Title: Gallus gallus Erythrocyte membrane protein band 4.1 like 2 (EPB41L2)

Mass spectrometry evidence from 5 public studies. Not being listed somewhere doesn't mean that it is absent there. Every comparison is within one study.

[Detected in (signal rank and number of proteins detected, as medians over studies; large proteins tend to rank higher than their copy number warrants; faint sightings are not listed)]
• embryonic fibroblasts  #460 of 2300 (1 study)
• DT40 cells  #910 of 4100 (1 study)
• liver  #1300 of 5300 (1 study)
• skeletal muscle  #610 of 1000 (1 study)
• brain  #2200 of 6300 (1 study)

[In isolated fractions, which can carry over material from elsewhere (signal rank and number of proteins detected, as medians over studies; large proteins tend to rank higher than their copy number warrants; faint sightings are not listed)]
• DT40 cells, chromatin  #1200 of 4200 (1 study)